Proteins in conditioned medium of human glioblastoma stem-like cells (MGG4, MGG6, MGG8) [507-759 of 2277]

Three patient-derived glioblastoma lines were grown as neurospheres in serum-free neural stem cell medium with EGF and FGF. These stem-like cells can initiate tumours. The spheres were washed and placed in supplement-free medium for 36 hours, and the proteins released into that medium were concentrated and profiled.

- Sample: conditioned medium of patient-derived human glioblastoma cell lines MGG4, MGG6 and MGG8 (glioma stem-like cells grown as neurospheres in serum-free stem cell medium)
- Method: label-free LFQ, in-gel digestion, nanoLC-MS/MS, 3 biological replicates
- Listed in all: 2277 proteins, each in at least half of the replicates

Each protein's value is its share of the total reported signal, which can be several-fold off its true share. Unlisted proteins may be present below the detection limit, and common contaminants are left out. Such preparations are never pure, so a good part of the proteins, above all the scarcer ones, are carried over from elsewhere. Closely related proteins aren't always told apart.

507. L1CAM, Neural cell adhesion molecule L1 | 0.031%, annotated in: cell membrane and cell projection
508. GOLM1, Golgi membrane protein 1 | 0.031%, annotated in: Golgi
509. SYNE2, Nesprin-2 | 0.031%, annotated in: nucleus and sarcoplasmic reticulum membrane
510. FAT1, Protocadherin Fat 1 | 0.031%, annotated in: cell membrane and nucleus
511. NUCB1, Nucleobindin-1 | 0.031%, annotated in: Golgi and cytoplasm
512. ALAD, Delta-aminolevulinic acid dehydratase | 0.031%, annotated in: cytoplasm and cytosol
513. CRK, Adapter molecule crk | 0.03%, annotated in: cytoplasm and cell membrane
514. GMPS, GMP synthase [glutamine-hydrolyzing] | 0.03%, annotated in: cytoplasm and cytosol
515. CNP, 2',3'-cyclic-nucleotide 3'-phosphodiesterase | 0.03%, annotated in: membrane and melanosome
516. PITPNB, Phosphatidylinositol transfer protein beta isoform | 0.03%, annotated in: Golgi and endoplasmic reticulum
517. ARPC4, Actin-related protein 2/3 complex subunit 4 | 0.03%, annotated in: cytoplasm and cytoskeleton
518. COPB2, Coatomer subunit beta' | 0.03%, annotated in: cytoplasm and cytosol
519. PAFAH1B1, Platelet-activating factor acetylhydrolase IB subunit beta | 0.03%, annotated in: cytoplasm and cytoskeleton
520. LRP1, Prolow-density lipoprotein receptor-related protein 1 | 0.03%, annotated in: cell membrane and membrane
521. NLN, Neurolysin, mitochondrial | 0.03%, annotated in: mitochondrion and cytoplasm
522. CUL1, Cullin-1 | 0.03%
523. PABPC1, Polyadenylate-binding protein 1 | 0.03%, annotated in: cytoplasm and stress granule
524. BPNT1, 3'(2'),5'-bisphosphate nucleotidase 1 | 0.03%
525. SAE1, SUMO-activating enzyme subunit 1 | 0.03%, annotated in: nucleus
526. DAG1, Dystroglycan 1 | 0.03%, annotated in: secreted and extracellular space
527. IGF2R, Cation-independent mannose-6-phosphate receptor | 0.03%, annotated in: Golgi and endosome membrane
528. CTSD, Cathepsin D | 0.03%, annotated in: lysosome and melanosome
529. HNRNPR, Heterogeneous nuclear ribonucleoprotein R | 0.03%, annotated in: nucleus and microsome
530. AP1B1, AP-1 complex subunit beta-1 | 0.03%, annotated in: Golgi and cytoplasmic vesicle
531. FTL, Ferritin light chain | 0.03%, annotated in: cytoplasmic vesicle and autophagosome
532. ENOPH1, Enolase-phosphatase E1 | 0.03%, annotated in: cytoplasm and nucleus
533. RPA1, Replication protein A 70 kDa DNA-binding subunit | 0.03%, annotated in: nucleus and pml body
534. GMFB, Glia maturation factor beta | 0.03%
535. BGN, Biglycan | 0.029%, annotated in: secreted and extracellular space
536. MAPK1, Mitogen-activated protein kinase 1 | 0.029%, annotated in: cytoplasm and cytoskeleton
537. NIBAN2, Protein Niban 2 | 0.029%, annotated in: cytoplasm and cytosol
538. SNRPA, U1 small nuclear ribonucleoprotein A | 0.029%, annotated in: nucleus
539. SEC23A, Protein transport protein Sec23A | 0.029%, annotated in: cytoplasmic vesicle and copii-coated vesicle membrane
540. CBS, Cystathionine beta-synthase | 0.029%, annotated in: cytoplasm and nucleus
541. HSPA9, Stress-70 protein, mitochondrial | 0.029%, annotated in: mitochondrion and nucleus
542. COL9A1, Collagen alpha-1(IX) chain | 0.029%, annotated in: secreted and extracellular space
543. STRAP, Serine-threonine kinase receptor-associated protein | 0.029%, annotated in: cytoplasm and nucleus
544. USP9X, Ubiquitin carboxyl-terminal hydrolase 9X | 0.029%, annotated in: cytoplasm and cytosol
545. LAMP1, Lysosome-associated membrane glycoprotein 1 | 0.029%, annotated in: lysosome and endosome membrane
546. GALM, Galactose mutarotase | 0.028%, annotated in: cytoplasm
547. PSMD11, 26S proteasome non-ATPase regulatory subunit 11 | 0.028%, annotated in: nucleus and cytoplasm
548. SF3B1, Splicing factor 3B subunit 1 | 0.028%, annotated in: nucleus
549. RUVBL1, RuvB-like 1 | 0.028%, annotated in: nucleus and nucleoplasm
550. ATP5F1B, ATP synthase F(1) complex subunit beta, mitochondrial | 0.028%, annotated in: mitochondrion
551. SSRP1, FACT complex subunit SSRP1 | 0.028%, annotated in: nucleus and nucleolus
552. SDF4, 45 kDa calcium-binding protein | 0.028%, annotated in: Golgi and cytoplasm
553. PUF60, Poly(U)-binding-splicing factor PUF60 | 0.028%, annotated in: nucleus
554. CAP2, Adenylyl cyclase-associated protein 2 | 0.028%, annotated in: cell membrane
555. EIF2S1, Eukaryotic translation initiation factor 2 subunit 1 | 0.028%, annotated in: cytoplasm and stress granule
556. CRYAB, Alpha-crystallin B chain | 0.028%, annotated in: cytoplasm and nucleus
557. SEPTIN11, Septin-11 | 0.028%, annotated in: cytoplasm and cytoskeleton
558. DARS1, Aspartate--tRNA ligase, cytoplasmic | 0.027%, annotated in: cytoplasm and cytosol
559. IARS2, Isoleucine--tRNA ligase, mitochondrial | 0.027%, annotated in: mitochondrion
560. DTD1, D-aminoacyl-tRNA deacylase 1 | 0.027%, annotated in: nucleus and cytoplasm
561. MCM3, DNA replication licensing factor MCM3 | 0.027%, annotated in: nucleus and chromosome
562. PLCG1, 1-phosphatidylinositol 4,5-bisphosphate phosphodiesterase gamma-1 | 0.027%, annotated in: cell projection and lamellipodium
563. ADSS2, Adenylosuccinate synthetase isozyme 2 | 0.027%, annotated in: cytoplasm and mitochondrion
564. G3BP1, Ras GTPase-activating protein-binding protein 1 | 0.027%, annotated in: cytoplasm and cytosol
565. GGH, Gamma-glutamyl hydrolase | 0.027%, annotated in: secreted and extracellular space
566. CHRDL1, Chordin-like protein 1 | 0.027%, annotated in: secreted
567. DCPS, m7GpppX diphosphatase | 0.027%, annotated in: cytoplasm and nucleus
568. A0A1W2PNV4, Actin-related protein 2/3 complex subunit 1A | 0.027%
569. BLVRA, Biliverdin reductase A | 0.027%, annotated in: cytoplasm and cytosol
570. MAN2A1, Alpha-mannosidase 2 | 0.027%, annotated in: Golgi
571. OTUB1, Ubiquitin thioesterase OTUB1 | 0.027%, annotated in: cytoplasm
572. CRIP2, Cysteine-rich protein 2 | 0.027%
573. HNRNPU, Heterogeneous nuclear ribonucleoprotein U | 0.027%, annotated in: nucleus and chromosome
574. E0TKM8 | 0.027%
575. CUL4B, Cullin-4B | 0.027%, annotated in: cytoplasm and nucleus
576. SELENBP1, Methanethiol oxidase | 0.027%, annotated in: nucleus and cytoplasm
577. RBM8A, RNA-binding protein 8A | 0.027%, annotated in: nucleus and cytoplasm
578. NCAM1, Neural cell adhesion molecule 1 | 0.027%, annotated in: cell membrane and secreted
579. HINT1, Adenosine 5'-monophosphoramidase HINT1 | 0.026%, annotated in: cytoplasm and nucleus
580. ISYNA1, Inositol-3-phosphate synthase 1 | 0.026%, annotated in: cytoplasm
581. PSMB8, Proteasome subunit beta type-8 | 0.026%, annotated in: cytoplasm and nucleus
582. DUT, Deoxyuridine 5'-triphosphate nucleotidohydrolase, mitochondrial | 0.026%, annotated in: nucleus and mitochondrion
583. PSMD6, 26S proteasome non-ATPase regulatory subunit 6 | 0.026%
584. STAG2, Cohesin subunit SA-2 | 0.026%, annotated in: nucleus and chromosome
585. PHGDH, D-3-phosphoglycerate dehydrogenase | 0.026%
586. HDHD2, Haloacid dehalogenase-like hydrolase domain-containing protein 2 | 0.026%
587. SEPHS1, Selenide, water dikinase 1 | 0.026%, annotated in: cell membrane and nucleus
588. SEPTIN8, Septin-8 | 0.026%, annotated in: cytoplasm and cytoskeleton
589. PIR, Pirin | 0.026%, seen in 2 of 3, annotated in: nucleus and cytoplasm
590. ATP6V1A, V-type proton ATPase catalytic subunit A | 0.026%, annotated in: cytoplasm and cytosol
591. ACTL6A, Actin-like protein 6A | 0.026%, annotated in: nucleus
592. EIF6, Eukaryotic translation initiation factor 6 | 0.026%, annotated in: cytoplasm and nucleus
593. ERH, Enhancer of rudimentary homolog | 0.026%, annotated in: nucleus
594. ESD, S-formylglutathione hydrolase | 0.025%, annotated in: cytoplasm and cytoplasmic vesicle
595. K7X875 | 0.025%
596. ARMT1, Damage-control phosphatase ARMT1 | 0.025%
597. SMC4, Structural maintenance of chromosomes protein 4 | 0.025%, annotated in: nucleus and cytoplasm
598. TUBB4B, Tubulin beta-4B chain | 0.025%, annotated in: cytoplasm and cytoskeleton
599. DNAJC8, DnaJ homolog subfamily C member 8 | 0.025%, annotated in: nucleus
600. XYLT1, Xylosyltransferase 1 | 0.025%, annotated in: Golgi and secreted
601. TMEM132A, Transmembrane protein 132A | 0.025%, annotated in: Golgi and endoplasmic reticulum
602. PFN2, Profilin-2 | 0.025%, annotated in: cytoplasm and cytoskeleton
603. SF3B2, Splicing factor 3B subunit 2 | 0.025%, annotated in: nucleus
604. ARPC3, Actin-related protein 2/3 complex subunit 3 | 0.025%, annotated in: cytoplasm and cytoskeleton
605. CDC37, Hsp90 co-chaperone Cdc37 | 0.025%, annotated in: cytoplasm
606. CMBL, Carboxymethylenebutenolidase homolog | 0.025%, annotated in: cytoplasm and cytosol
607. K7XZ94 | 0.025%
608. DNPH1, 5-hydroxymethyl-dUMP N-hydrolase | 0.025%, annotated in: cytoplasm and nucleus
609. TWF2, Twinfilin-2 | 0.025%, annotated in: cytoplasm and cytoskeleton
610. CAT, Catalase | 0.025%, annotated in: peroxisome
611. E0TKE5 | 0.025%
612. K7XKL3 | 0.025%
613. AP2A1, AP-2 complex subunit alpha-1 | 0.025%, annotated in: cell membrane and membrane
614. E0TLJ3 | 0.024%
615. RPS3, Small ribosomal subunit protein uS3 | 0.024%, annotated in: cytoplasm and nucleus
616. BZW2, eIF5-mimic protein 1 | 0.024%, annotated in: cytoplasm
617. CPOX, Oxygen-dependent coproporphyrinogen-III oxidase, mitochondrial | 0.024%, annotated in: mitochondrion
618. RPIA, Ribose-5-phosphate isomerase | 0.024%
619. RPLP2, Large ribosomal subunit protein P2 | 0.024%
620. GNS, N-acetylglucosamine-6-sulfatase | 0.024%, annotated in: lysosome
621. NAP1L1, Nucleosome assembly protein 1-like 1 | 0.024%, annotated in: nucleus and melanosome
622. PLTP, Phospholipid transfer protein | 0.024%, annotated in: secreted and nucleus
623. NQO1, NAD(P)H dehydrogenase [quinone] 1 | 0.024%, annotated in: cytoplasm and cytosol
624. NDRG2, Protein NDRG2 | 0.024%, annotated in: cytoplasm and perinuclear region
625. SRM, Spermidine synthase | 0.024%
626. XPO5, Exportin-5 | 0.024%, annotated in: nucleus and cytoplasm
627. MAT2B, Methionine adenosyltransferase 2 subunit beta | 0.024%
628. SERBP1, SERPINE1 mRNA-binding protein 1 | 0.024%, annotated in: cytoplasm and nucleus
629. PPP2CA, Serine/threonine-protein phosphatase 2A catalytic subunit alpha isoform | 0.024%, annotated in: cytoplasm and nucleus
630. SCRN1, Secernin-1 | 0.024%, annotated in: cytoplasm
631. CAPZA1, F-actin-capping protein subunit alpha-1 | 0.024%, annotated in: cytoplasm and cytoskeleton
632. ABHD14B, Putative protein-lysine deacylase ABHD14B | 0.024%, annotated in: cytoplasm and nucleus
633. XRN2, 5'-3' exoribonuclease 2 | 0.024%, annotated in: nucleus and nucleolus
634. HMGB2, High mobility group protein B2 | 0.024%, annotated in: nucleus and chromosome
635. SERPINH1, Serpin H1 | 0.024%, seen in 2 of 3, annotated in: endoplasmic reticulum
636. AMPD2, AMP deaminase 2 | 0.023%
637. NARS1, Asparagine--tRNA ligase, cytoplasmic | 0.023%, annotated in: cytoplasm
638. CMPK1, UMP-CMP kinase | 0.023%, annotated in: nucleus and cytoplasm
639. PNPO, Pyridoxine-5'-phosphate oxidase | 0.023%
640. RAB1A, Ras-related protein Rab-1A | 0.023%, annotated in: Golgi and endoplasmic reticulum
641. DIAPH1, Protein diaphanous homolog 1 | 0.023%, annotated in: cell membrane and cell projection
642. ADH5, Alcohol dehydrogenase class-3 | 0.023%, annotated in: cytoplasm
643. PFKP, ATP-dependent 6-phosphofructokinase, platelet type | 0.023%, annotated in: cytoplasm
644. DPYSL5, Dihydropyrimidinase-related protein 5 | 0.023%, seen in 2 of 3, annotated in: cytoplasm
645. GPC3, Glypican-3 | 0.023%, seen in 2 of 3, annotated in: cell membrane
646. PPP1CB, Serine/threonine-protein phosphatase PP1-beta catalytic subunit | 0.023%, annotated in: cytoplasm and nucleus
647. GUSB, Beta-glucuronidase | 0.023%, annotated in: lysosome
648. SMARCC2, SWI/SNF complex subunit SMARCC2 | 0.023%, annotated in: nucleus
649. MYL12B/MYL12A/MYL9, Myosin regulatory light chain 12B | 0.023%
650. COPS4, COP9 signalosome complex subunit 4 | 0.023%, annotated in: cytoplasm and nucleus
651. ACTR1A, Alpha-centractin | 0.023%, annotated in: cytoplasm and cytoskeleton
652. ETF1, Eukaryotic peptide chain release factor subunit 1 | 0.023%, annotated in: cytoplasm
653. PPP1R7, Protein phosphatase 1 regulatory subunit 7 | 0.022%, annotated in: nucleus
654. CTSV, Cathepsin L2 | 0.022%, seen in 2 of 3, annotated in: lysosome
655. FERMT2, Fermitin family homolog 2 | 0.022%, annotated in: cytoplasm and cell cortex
656. CZIB, CXXC motif containing zinc binding protein | 0.022%
657. LNPEP, Leucyl-cystinyl aminopeptidase | 0.022%, annotated in: cell membrane and secreted
658. APLP2, Amyloid beta precursor like protein 2 | 0.022%, annotated in: cell membrane and nucleus
659. FUS, RNA-binding protein FUS | 0.022%, annotated in: nucleus
660. E0TKH4 | 0.022%
661. PTMA, Prothymosin alpha | 0.022%, annotated in: nucleus
662. K7X9F1 | 0.022%
663. HNRNPL, Heterogeneous nuclear ribonucleoprotein L | 0.022%, annotated in: nucleus and nucleoplasm
664. RPS10-NUDT3, Small ribosomal subunit protein eS10 | 0.022%
665. PPM1G, Protein phosphatase 1G | 0.022%, annotated in: cytoplasm and membrane
666. TBL1XR1, F-box-like/WD repeat-containing protein TBL1XR1 | 0.022%, annotated in: nucleus
667. CAB39, Calcium-binding protein 39 | 0.022%, annotated in: cytoplasm
668. E0TLD6 | 0.022%
669. LOXL3, Lysyl oxidase homolog 3 | 0.021%, annotated in: secreted and extracellular space
670. GRB2, Growth factor receptor-bound protein 2 | 0.021%, annotated in: nucleus and cytoplasm
671. PACSIN2, Protein kinase C and casein kinase substrate in neurons protein 2 | 0.021%, annotated in: cytoplasm and cytoskeleton
672. CRYZ, Quinone oxidoreductase | 0.021%, annotated in: cytoplasm
673. TENM3, Teneurin-3 | 0.021%, seen in 2 of 3, annotated in: cell membrane and cell projection
674. NUCKS1, Nuclear ubiquitous casein and cyclin-dependent kinase substrate 1 | 0.021%, annotated in: nucleus and chromosome
675. GBE1, 1,4-alpha-glucan-branching enzyme | 0.021%
676. CTH, Cystathionine gamma-lyase | 0.021%, annotated in: cytoplasm
677. ARCN1, Coatomer subunit delta | 0.021%, annotated in: cytoplasm and Golgi
678. TOP1, DNA topoisomerase 1 | 0.021%, annotated in: nucleus and nucleolus
679. MFGE8, Lactadherin | 0.021%, seen in 2 of 3, annotated in: membrane and secreted
680. HYOU1, Hypoxia up-regulated protein 1 | 0.021%, annotated in: endoplasmic reticulum
681. FKBP10, Peptidyl-prolyl cis-trans isomerase FKBP10 | 0.021%, annotated in: endoplasmic reticulum
682. PRMT5, Protein arginine N-methyltransferase 5 | 0.021%, annotated in: cytoplasm and nucleus
683. NID2, Nidogen-2 | 0.021%, annotated in: secreted and extracellular space
684. WDR77, Methylosome protein WDR77 | 0.021%, annotated in: nucleus and cytoplasm
685. ALDH7A1, Alpha-aminoadipic semialdehyde dehydrogenase | 0.021%, annotated in: cytoplasm and cytosol
686. RAB7A, Ras-related protein Rab-7a | 0.021%, annotated in: cytoplasmic vesicle and phagosome membrane
687. MGAT5, Alpha-1,6-mannosylglycoprotein 6-beta-N-acetylglucosaminyltransferase A | 0.021%, annotated in: Golgi and secreted
688. TIMP1, Metalloproteinase inhibitor 1 | 0.021%, annotated in: secreted
689. ROBO1, Roundabout homolog 1 | 0.021%, annotated in: cell membrane and cell projection
690. ACOT7, Cytosolic acyl coenzyme A thioester hydrolase | 0.021%, annotated in: cytoplasm and cytosol
691. IFT25, Intraflagellar transport protein 25 homolog | 0.021%, annotated in: cell projection and cilium
692. FBLN1, Fibulin-1 | 0.02%, annotated in: secreted and extracellular space
693. WDR12, Ribosome biogenesis protein WDR12 | 0.02%, annotated in: nucleus and nucleolus
694. HMGB3, High mobility group protein B3 | 0.02%, annotated in: nucleus and chromosome
695. SUMO1, Small ubiquitin-related modifier 1 | 0.02%, annotated in: nucleus and cytoplasm
696. CAPRIN1, Caprin-1 | 0.02%, annotated in: cytoplasm and cytoplasmic ribonucleoprotein granule
697. MAP4, Microtubule-associated protein 4 | 0.02%, annotated in: cytoplasm and cytoskeleton
698. MYDGF, Myeloid-derived growth factor | 0.02%, annotated in: secreted and endoplasmic reticulum
699. CKAP5, Cytoskeleton-associated protein 5 | 0.02%, annotated in: cytoplasm and cytoskeleton
700. RCN2, Reticulocalbin-2 | 0.02%, annotated in: endoplasmic reticulum
701. NES, Nestin | 0.02%, seen in 2 of 3
702. IMPA1, Inositol monophosphatase 1 | 0.02%, annotated in: cytoplasm
703. K7X9E0 | 0.02%
704. TNPO3, Transportin-3 | 0.02%, annotated in: nucleus and cytoplasm
705. K7XL70 | 0.02%
706. ECI1, Enoyl-CoA delta isomerase 1, mitochondrial | 0.02%, annotated in: mitochondrion
707. POLR2G, DNA-directed RNA polymerase II subunit RPB7 | 0.02%, annotated in: nucleus
708. PPIL3, Peptidyl-prolyl cis-trans isomerase-like 3 | 0.019%
709. B4GAT1, Beta-1,4-glucuronyltransferase 1 | 0.019%, annotated in: Golgi
710. CTNNA1, Catenin alpha-1 | 0.019%, annotated in: cytoplasm and cytoskeleton
711. TUBB2B, Tubulin beta-2B chain | 0.019%, annotated in: cytoplasm and cytoskeleton
712. PDXK, Pyridoxal kinase | 0.019%, annotated in: cytoplasm and cytosol
713. SEMA7A, Semaphorin-7A | 0.019%, annotated in: cell membrane
714. KYAT3, Kynurenine--oxoglutarate transaminase 3 | 0.019%
715. DCC, Netrin receptor DCC | 0.019%, seen in 2 of 3, annotated in: membrane
716. K7XZ71 | 0.019%
717. XPO7, Exportin-7 | 0.019%, annotated in: cytoplasm and nucleus
718. UBE2K, Ubiquitin-conjugating enzyme E2 K | 0.019%, annotated in: cytoplasm
719. TWF1, Twinfilin-1 | 0.019%, annotated in: cytoplasm and cytoskeleton
720. LMAN2, Vesicular integral-membrane protein VIP36 | 0.019%, annotated in: endoplasmic reticulum and Golgi
721. PDCD5, Programmed cell death protein 5 | 0.019%
722. HIBCH, 3-hydroxyisobutyryl-CoA hydrolase, mitochondrial | 0.019%, annotated in: mitochondrion
723. SHMT2, Serine hydroxymethyltransferase, mitochondrial | 0.019%, annotated in: mitochondrion and cytoplasm
724. PSMD13, 26S proteasome non-ATPase regulatory subunit 13 | 0.019%
725. NAGLU, Alpha-N-acetylglucosaminidase | 0.018%, annotated in: lysosome
726. ERP29, Endoplasmic reticulum resident protein 29 | 0.018%, annotated in: endoplasmic reticulum and melanosome
727. ATP1A1, Sodium/potassium-transporting ATPase subunit alpha-1 | 0.018%, annotated in: cell membrane and basolateral cell membrane
728. PFDN5, Prefoldin subunit 5 | 0.018%, annotated in: nucleus and cytoplasm
729. VCAN, Versican core protein | 0.018%, annotated in: secreted and extracellular space
730. MIA, Melanoma-derived growth regulatory protein | 0.018%, annotated in: secreted
731. FAM3C, Protein FAM3C | 0.018%, annotated in: secreted and cytoplasmic vesicle
732. PSME3, Proteasome activator complex subunit 3 | 0.018%, annotated in: nucleus and cytoplasm
733. MTREX, Exosome RNA helicase MTR4 | 0.018%, annotated in: nucleus and nucleoplasm
734. PRDX5, Peroxiredoxin-5, mitochondrial | 0.018%, annotated in: mitochondrion and cytoplasm
735. PLOD2, Procollagen-lysine,2-oxoglutarate 5-dioxygenase 2 | 0.018%, annotated in: rough endoplasmic reticulum membrane
736. HIBADH, 3-hydroxyisobutyrate dehydrogenase, mitochondrial | 0.018%, annotated in: mitochondrion
737. DPP9, Dipeptidyl peptidase 9 | 0.018%, annotated in: cytoplasm and cytosol
738. NIT2, Omega-amidase NIT2 | 0.018%, annotated in: cytoplasm
739. GPHN, Gephyrin | 0.018%, annotated in: postsynaptic cell membrane and cell membrane
740. AGO2, Protein argonaute-2 | 0.018%, annotated in: cytoplasm and p-body
741. PGP, Glycerol-3-phosphate phosphatase | 0.018%
742. COPE, Coatomer subunit epsilon | 0.017%, annotated in: cytoplasm and Golgi
743. FNTA, Protein farnesyltransferase/geranylgeranyltransferase type-1 subunit alpha | 0.017%
744. EFHD2, EF-hand domain-containing protein D2 | 0.017%, annotated in: membrane raft
745. PRDX3, Thioredoxin-dependent peroxide reductase, mitochondrial | 0.017%, annotated in: mitochondrion and cytoplasm
746. GRHPR, Glyoxylate reductase/hydroxypyruvate reductase | 0.017%
747. K7X2G5 | 0.017%
748. PAFAH1B3, Platelet-activating factor acetylhydrolase IB subunit alpha1 | 0.017%, annotated in: cytoplasm
749. K7X8R8 | 0.017%
750. GYG1, Glycogenin-1 | 0.017%, annotated in: cytoplasm and nucleus
751. EWSR1, RNA-binding protein EWS | 0.017%, annotated in: nucleus and cytoplasm
752. GCSH, Glycine cleavage system H protein, mitochondrial | 0.017%, annotated in: mitochondrion
753. DST, Dystonin | 0.017%, annotated in: cytoplasm and cytoskeleton
754. CALD1, Caldesmon | 0.017%, annotated in: cytoplasm and cytoskeleton
755. AP1G1, AP-1 complex subunit gamma-1 | 0.017%, annotated in: Golgi and cytoplasmic vesicle
756. COL15A1, Collagen alpha-1(XV) chain | 0.017%, seen in 2 of 3, annotated in: secreted and extracellular space
757. NONO, Non-POU domain-containing octamer-binding protein | 0.017%, seen in 2 of 3, annotated in: nucleus and nucleolus
758. COPS5, COP9 signalosome complex subunit 5 | 0.017%, annotated in: cytoplasm and cytosol
759. HIP1, Huntingtin-interacting protein 1 | 0.017%, annotated in: cytoplasm and nucleus